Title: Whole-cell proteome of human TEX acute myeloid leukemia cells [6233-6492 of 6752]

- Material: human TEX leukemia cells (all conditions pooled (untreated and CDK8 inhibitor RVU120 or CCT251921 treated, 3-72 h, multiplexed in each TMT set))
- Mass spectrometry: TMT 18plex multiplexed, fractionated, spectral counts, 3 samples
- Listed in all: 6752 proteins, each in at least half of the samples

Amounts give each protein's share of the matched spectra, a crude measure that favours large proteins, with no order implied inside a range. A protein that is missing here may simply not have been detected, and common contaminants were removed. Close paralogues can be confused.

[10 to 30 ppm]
- A1BG
- ABCC5
- ABHD6
- ACTR3C/ACTR3B
- ALAS1
- AMD1
- ANAPC10
- ANKRD11
- AP3M2
- ATAD5
- ATP7A
- B3GNT5
- BARD1
- BOLA1
- BRIP1
- BRMS1L
- C15orf39
- C15orf40
- C19orf53
- C1D
- C6orf89
- CACUL1
- CCDC127
- CCNC
- CD244
- CDC7
- CEP192
- CKS2
- CLCN6
- CMTR2
- CNTROB
- COP1
- COX11
- CRCP
- CYBB
- DDX11L8/DDX12P/DDX11
- DDX60
- DERPC
- DHDH
- DNAJB4
- DPY19L4
- DPY30
- EAF1
- EFNB1
- ELF2
- EMID1
- ENO2
- ENTPD6
- ERC2
- ESPL1
- ESRRA
- FAM133B/FAM133A
- FAM185A
- FBRS
- FCHSD1
- FHIP2B
- FUT11
- FUT7
- GCNT1
- GCSAML
- GFI1B
- GGACT
- GGT7
- GIMAP7
- GIMAP8
- GNPDA2
- GPATCH3
- GPR180
- GTF2A2
- HEMK1
- HOOK2
- HOPX
- HPS5
- HYCC2
- ICMT
- IFIT2
- IFRD1
- IKBKE
- IL9R
- ISCA1
- ISOC2
- JAK2
- KANK4
- KCNK6
- KCT2
- KCTD9
- KIF18B
- KIF3C
- KLHDC2
- KLHDC3
- KLHL15
- KLHL24
- L3MBTL3
- LIAS
- LIN9
- LMBRD2
- LPGAT1
- LRRC20
- LSAMP
- LTBP1
- MAN1A1
- MAP3K5
- MBTPS1
- MEA1
- MED19
- MIB2
- MLF2
- MRFAP1
- MRPL33
- MRPS24
- MSANTD4
- MT-ND1
- MTG2
- MTRES1
- MTRF1
- MUTYH
- MXRA7
- NDOR1
- NR2C2
- NRIP1
- OVCA2
- OXLD1
- PACC1
- PAGR1
- PANK2
- PDCL
- PDE3B
- PDGFC
- PET100
- PHF20
- PODXL2
- POLM
- POMGNT2
- PPM1L
- PPP1R37
- PPRC1
- PRAG1
- PRDM2
- PRKAB1
- PROSER1
- PTPN22
- RAB28
- RAD1
- RARA
- RBM4
- RELT
- RESF1
- RFX2/RFX3
- RNF166
- RPL36AL
- RTN2
- S1PR4
- SAC3D1
- SAP30L
- SAPCD2
- SARAF
- SCARF1
- SCRN2
- SDHAF3
- SETDB2
- SFXN5
- SH2D3C
- SHQ1
- SLC25A36/SLC25A33
- SLC30A1
- SLC43A1
- SLC43A3
- SLC52A2
- SLC9A1
- SMC1B
- SMPD2
- SNRNP48
- SNRPF
- SNX11
- SOCS2
- SORT1
- SP2
- SP4
- SPATA13
- SPINK2
- SPIRE1
- SPPL2A
- SREBF1
- SRR
- SRXN1
- SSH1
- SSH2
- ST3GAL1
- ST3GAL2
- STN1
- STXBP5L
- SUPT20H
- SUPT4H1
- SYNJ1
- SYVN1
- TAB2
- TAF1B
- TAF3
- TAFAZZIN
- TAX1BP3
- TBC1D7
- TECPR1
- TECPR2
- TENT5A
- TEP1
- TFDP2
- TICAM1
- TIMM22
- TMBIM1
- TMC6
- TMEM11
- TMEM237
- TMEM51
- TMEM97
- TMLHE
- TMUB2
- TNFAIP8L1
- TNFSF13
- TOMM7
- TOR2A
- TPGS1
- TRAF3IP1
- TRAPPC6A
- TRIM38
- TSEN2
- TTC21B
- TTPAL
- TUBB3
- TXNL4B
- UIMC1
- UQCC6
- UTP23
- VANGL1
- VKORC1L1
- VMA21
- VMAC
- XYLT2
- YPEL5
- ZBTB2
- ZC3H10
- ZCCHC4
- ZCCHC7
- ZDHHC3
- ZDHHC6
- ZFHX3
- ZKSCAN4/ZKSCAN3
- ZMIZ2
- ZNF264
- ZNF267/KRBOX5
- ZNF341
- ZNF445/ZNF534
- ZNF460
- ZNF584
- ZNF616
- ZNF738
- ZNF747
- ZNF8
- ZSCAN29
- ZSCAN5B/ZNF236
- ZXDC